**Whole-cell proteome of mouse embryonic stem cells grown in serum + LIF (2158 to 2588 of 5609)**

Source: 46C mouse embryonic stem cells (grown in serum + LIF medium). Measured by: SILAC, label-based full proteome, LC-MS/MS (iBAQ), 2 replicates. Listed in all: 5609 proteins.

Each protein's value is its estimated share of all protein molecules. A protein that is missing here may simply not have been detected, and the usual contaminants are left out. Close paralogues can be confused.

- Afg3l2; 36 ppm
- Mob4; 36 ppm
- Pfkm; 36 ppm
- Trappc4; 35 ppm
- Mettl5; 35 ppm
- Med11; 35 ppm
- Selenoh; 35 ppm
- Sltm; 35 ppm
- Paip1; 35 ppm
- Lage3; 35 ppm
- Pkn2; 35 ppm
- Natd1; 35 ppm
- Eif2s3y; 35 ppm
- Gins3; 35 ppm
- Sephs1; 35 ppm
- Armc1; 35 ppm
- Atad1; 35 ppm
- Sptlc2; 35 ppm
- Mob2; 35 ppm
- Mrpl44; 35 ppm
- Prpf38b; 35 ppm
- Bclaf1; 35 ppm
- Lancl1; 35 ppm
- Epha2; 35 ppm
- Oga; 35 ppm
- Chp1; 35 ppm
- Thoc7; 34 ppm
- Med31; 34 ppm
- Gmpr2; 34 ppm
- Nol12; 34 ppm
- Dctn3; 34 ppm
- Noc4l; 34 ppm
- Ccn2; 34 ppm
- Itga6; 34 ppm
- Pitpna; 34 ppm
- Map2k6; 34 ppm
- Stk38; 34 ppm
- Acadsb; 34 ppm
- Asah1; 34 ppm
- Pwp1; 34 ppm
- Swap70; 34 ppm
- Sinhcaf; 34 ppm
- Ugdh; 34 ppm
- Gpx1; 34 ppm
- Ilk; 34 ppm
- Commd9; 34 ppm
- Zfr; 34 ppm
- Eci1; 34 ppm
- Ythdc1; 34 ppm
- Csrp1; 34 ppm
- Brk1; 34 ppm
- Dcaf7; 34 ppm
- Pak4; 34 ppm
- Capns1; 34 ppm
- Mrpl46; 34 ppm
- Clptm1; 34 ppm
- Uba5; 34 ppm
- Ndufaf2; 34 ppm
- Rab27a; 34 ppm
- Brd7; 34 ppm
- Zc3hc1; 34 ppm
- Macf1; 34 ppm
- Surf4; 34 ppm
- Suds3; 33 ppm
- Bpnt1; 33 ppm
- Gns; 33 ppm
- Thoc2; 33 ppm
- Use1; 33 ppm
- Scfd1; 33 ppm
- Eif2b5; 33 ppm
- Rpp38; 33 ppm
- Necap1; 33 ppm
- Dlgap5; 33 ppm
- Gpn1; 33 ppm
- Tjp1; 33 ppm
- Phf6; 33 ppm
- Ezh2; 33 ppm
- Mrpl53; 33 ppm
- Pola1; 33 ppm
- Ppp4r3b; 33 ppm
- Ermp1; 33 ppm
- Arfgap2; 33 ppm
- Hikeshi; 33 ppm
- Dhodh; 33 ppm
- Aip; 33 ppm
- Ptk7; 33 ppm
- Fam169a; 33 ppm
- Baz1b; 33 ppm
- Thyn1; 33 ppm
- Wipi2; 33 ppm
- Cpped1; 32 ppm
- Trmt6; 32 ppm
- Mrps18b; 32 ppm
- Exosc3; 32 ppm
- Iscu; 32 ppm
- Rnf138; 32 ppm
- Osgep; 32 ppm
- Unc119b; 32 ppm
- Rbm7; 32 ppm
- Kri1; 32 ppm
- Eif4a2; 32 ppm
- Nsdhl; 32 ppm
- Ppp6c; 32 ppm
- Pdhx; 32 ppm
- Mrps33; 32 ppm
- Rbm19; 32 ppm
- Ppp2r5e; 32 ppm
- Ncbp3; 32 ppm
- Rab4b; 32 ppm
- Dlg1; 32 ppm
- Dnaaf5; 32 ppm
- Mrpl37; 32 ppm
- Wdr45b; 32 ppm
- Ddx20; 32 ppm
- S100a13; 32 ppm
- Mrpl27; 32 ppm
- Psmc3ip; 32 ppm
- Babam2; 32 ppm
- Npl; 32 ppm
- Mta1; 32 ppm
- Nup35; 32 ppm
- Crk; 32 ppm
- Ndufs4; 32 ppm
- Ccdc25; 32 ppm
- Hypk; 32 ppm
- Commd10; 32 ppm
- Hax1; 32 ppm
- Fhl1; 32 ppm
- Zfp57; 31 ppm
- Smtnl2; 31 ppm
- Wdr76; 31 ppm
- Stn1; 31 ppm
- Eif2d; 31 ppm
- Cxxc1; 31 ppm
- Pgm3; 31 ppm
- Pcyt1b; 31 ppm
- Gsk3b; 31 ppm
- Lims1; 31 ppm
- Xab2; 31 ppm
- Pipox; 31 ppm
- Bub1b; 31 ppm
- Stag1; 31 ppm
- Mrps21; 31 ppm
- Acsf2; 31 ppm
- Stau1; 31 ppm
- Nkrf; 31 ppm
- Ndufs3; 31 ppm
- Vma12; 31 ppm
- Rbm27; 31 ppm
- Kif4; 31 ppm
- Wdr70; 31 ppm
- Rrp36; 31 ppm
- Sbno1; 31 ppm
- Kpna6; 31 ppm
- Rab31/Rab22a; 31 ppm
- Med18; 31 ppm
- Capza2; 31 ppm
- Ccz1; 31 ppm
- Nt5c; 31 ppm
- Cnot9; 31 ppm
- Nck1; 31 ppm
- Rbms2; 31 ppm
- Brcc3; 31 ppm
- Ampd2; 31 ppm
- Rbm4/Rbm4b; 31 ppm
- Pc; 31 ppm
- Yes1; 31 ppm
- Wnk1; 31 ppm
- Atxn2; 31 ppm
- Mrpl15; 31 ppm
- Trmt2a; 31 ppm
- Dck; 31 ppm
- Tet1; 31 ppm
- Nusap1; 31 ppm
- Cwf19l1; 31 ppm
- Ppp3cb; 31 ppm
- Mtarc2; 30 ppm
- Mdc1; 30 ppm
- Tmem50b; 30 ppm
- Mcts1; 30 ppm
- Sh3gl2; 30 ppm
- Chek2; 30 ppm
- Add3; 30 ppm
- Pcyox1; 30 ppm
- Nelfb; 30 ppm
- Mnd1; 30 ppm
- Kif20a; 30 ppm
- Mri1; 30 ppm
- Cpsf1; 30 ppm
- Ptgr1; 30 ppm
- Gsto1; 30 ppm
- Ncbp1; 30 ppm
- Srpk2; 30 ppm
- Oxct1; 30 ppm
- Znhit3; 30 ppm
- Rwdd1; 30 ppm
- Atxn3; 30 ppm
- Eri1; 30 ppm
- Parva; 30 ppm
- Otud4; 30 ppm
- Klhl13; 30 ppm
- Cacna2d2/Cacna2d1; 30 ppm
- Tsen34; 30 ppm
- Snx1; 30 ppm
- Bles03; 30 ppm
- Clp1; 30 ppm
- Ska2; 30 ppm
- Bag5; 30 ppm
- Polr1a; 30 ppm
- Eif2b4; 30 ppm
- Ankrd17; 30 ppm
- Ppp3r1; 29 ppm
- Pdrg1; 29 ppm
- Setd3; 29 ppm
- Ppil3; 29 ppm
- Dohh; 29 ppm
- Atp5mg; 29 ppm
- Cog6; 29 ppm
- Tmx3; 29 ppm
- Cdipt; 29 ppm
- Unc45a; 29 ppm
- Ctr9; 29 ppm
- Slc1a5; 29 ppm
- Gtf2h2; 29 ppm
- Tsg101; 29 ppm
- Tubb3; 29 ppm
- Igfbp2; 29 ppm
- Helb; 29 ppm
- Tsn; 29 ppm
- Cobl; 29 ppm
- Dbr1; 29 ppm
- Alg13; 29 ppm
- Tfcp2l1; 29 ppm
- Fyttd1; 29 ppm
- Stt3b; 29 ppm
- Chchd6; 29 ppm
- E2f4; 29 ppm
- Dctn1; 29 ppm
- Hpf1; 29 ppm
- Setx; 29 ppm
- Iars2; 29 ppm
- Fanci; 29 ppm
- Polr3g; 29 ppm
- Knop1; 29 ppm
- Mpi; 29 ppm
- Spin1; 29 ppm
- Mrpl24; 29 ppm
- Tpd52l1; 29 ppm
- Snapin; 29 ppm
- Prkar2a; 29 ppm
- Lrrc57; 29 ppm
- Mrps22; 29 ppm
- Lias; 28 ppm
- Ttc5; 28 ppm
- Pcyt2; 28 ppm
- Ptpa; 28 ppm
- Dnajc3; 28 ppm
- Atl2; 28 ppm
- Lamb1; 28 ppm
- Dars2; 28 ppm
- Gltp; 28 ppm
- Lnpk; 28 ppm
- Ociad1; 28 ppm
- Acot8; 28 ppm
- Fip1l1; 28 ppm
- Sh3glb1; 28 ppm
- Fbxw11; 28 ppm
- Gpatch4; 28 ppm
- Smarce1; 28 ppm
- Hagh; 28 ppm
- Clybl; 28 ppm
- Akr1b8/Akr1b7; 28 ppm
- Sirt1; 28 ppm
- Dpp7; 28 ppm
- Cdk6; 28 ppm
- Isca2; 28 ppm
- Tssc4; 28 ppm
- Marf1; 28 ppm
- Ndrg2; 28 ppm
- Nemf; 28 ppm
- Hebp1; 28 ppm
- Rad18; 28 ppm
- Ggct; 28 ppm
- Smtn; 28 ppm
- Parg; 28 ppm
- Brox; 28 ppm
- Derl3/Derl2; 28 ppm
- Pelo; 28 ppm
- Inip; 28 ppm
- Cog7; 28 ppm
- Ciapin1; 28 ppm
- Fbxo2; 28 ppm
- Zmpste24; 28 ppm
- Ap1m1; 28 ppm
- Kras; 28 ppm
- Smug1; 28 ppm
- Hibch; 28 ppm
- Hsbp1; 28 ppm
- Racgap1; 27 ppm
- Haus3; 27 ppm
- Apip; 27 ppm
- Rbmx2; 27 ppm
- Prpf18; 27 ppm
- Kdm3a; 27 ppm
- Spats2; 27 ppm
- Dppa2; 27 ppm
- Ptpn11; 27 ppm
- Akr7a2; 27 ppm
- Letm1; 27 ppm
- Rexo4; 27 ppm
- Gid8; 27 ppm
- Taf9/Taf9b; 27 ppm
- Usp39; 27 ppm
- Pih1d1; 27 ppm
- Gmfg; 27 ppm
- Elp3; 27 ppm
- Mrpl17; 27 ppm
- Mreg; 27 ppm
- Hmgcl; 27 ppm
- Adpgk; 27 ppm
- Mccc2; 27 ppm
- Hdgfl3; 27 ppm
- Bcl2l1; 27 ppm
- Golm2; 27 ppm
- Ssna1; 27 ppm
- Dpcd; 27 ppm
- Nudt9; 27 ppm
- Ugp2; 27 ppm
- Rnpep; 27 ppm
- Mrpl4; 27 ppm
- Zfp42; 27 ppm
- Ptrhd1; 27 ppm
- Galm; 27 ppm
- Ska1; 27 ppm
- Ttc39b; 27 ppm
- Kat7; 27 ppm
- Rhot1; 26 ppm
- Rnf114; 26 ppm
- Tmed1; 26 ppm
- Mrps14; 26 ppm
- Por; 26 ppm
- Rbm12; 26 ppm
- Dffa; 26 ppm
- Ube2o; 26 ppm
- Sec63; 26 ppm
- Akap1; 26 ppm
- Adissp; 26 ppm
- Kpna1; 26 ppm
- Pmm2; 26 ppm
- Csnk1a1; 26 ppm
- Gtpbp1; 26 ppm
- Cnot8; 26 ppm
- Cdca3; 26 ppm
- Mtres1; 26 ppm
- Nxn; 26 ppm
- Cdk4; 26 ppm
- Plscr1; 26 ppm
- Ilf2; 26 ppm
- Prxl2b; 26 ppm
- Gnl1; 26 ppm
- Atp2b1; 26 ppm
- Mrgbp; 26 ppm
- Lrrfip2; 26 ppm
- Lig3; 26 ppm
- Asrgl1; 26 ppm
- Ahctf1; 26 ppm
- Map2k1; 26 ppm
- Nanp; 26 ppm
- Ap3s2; 26 ppm
- Sacm1l; 26 ppm
- Dhrs1; 26 ppm
- Zng1; 26 ppm
- Blvra; 26 ppm
- Tars2; 26 ppm
- Ada; 26 ppm
- Spout1; 26 ppm
- Luzp1; 26 ppm
- Ubr4; 26 ppm
- Thoc5; 26 ppm
- Arhgef7; 26 ppm
- Nsmce2; 25 ppm
- Rpl7l1; 25 ppm
- Vps25; 25 ppm
- Oxnad1; 25 ppm
- Mrps30; 25 ppm
- Dhx29; 25 ppm
- Smarcd2; 25 ppm
- Smn1; 25 ppm
- Add1; 25 ppm
- Sft2d3; 25 ppm
- Maoa; 25 ppm
- Selenof; 25 ppm
- Fkbp10; 25 ppm
- Saal1; 25 ppm
- Galk2; 25 ppm
- Decr1; 25 ppm
- Wapl; 25 ppm
- Tm9sf3; 25 ppm
- Exosc1; 25 ppm
- Q3TQI7 (Splicing factor C9orf78 homolog); 25 ppm
- Mark2; 25 ppm
- Ndufb8; 25 ppm
- Phc1; 25 ppm
- Hook1; 25 ppm
- Mrps35; 25 ppm
- Tom1; 25 ppm
- Cd2ap; 25 ppm
- Rab4a; 25 ppm
- Nsmce3; 25 ppm
- Ints12; 25 ppm
- Kntc1; 25 ppm
- Mfap1b/Mfap1a; 25 ppm
- Pds5b; 25 ppm
- Map1b; 25 ppm
- Dst; 25 ppm
- Cyb5r1; 25 ppm
- Mrps10; 25 ppm
- Atp1b3; 25 ppm
- Appl1; 25 ppm
- Ngrn; 25 ppm
- Ttc27; 25 ppm
- Irf2bp2; 25 ppm
- Arid1a; 25 ppm
- Fto; 25 ppm
- Cbs; 25 ppm
- Lpcat1; 25 ppm
- Ca13; 25 ppm
- Hbs1l; 25 ppm
- Kpna4; 25 ppm
- Aco1; 24 ppm
- Pex5; 24 ppm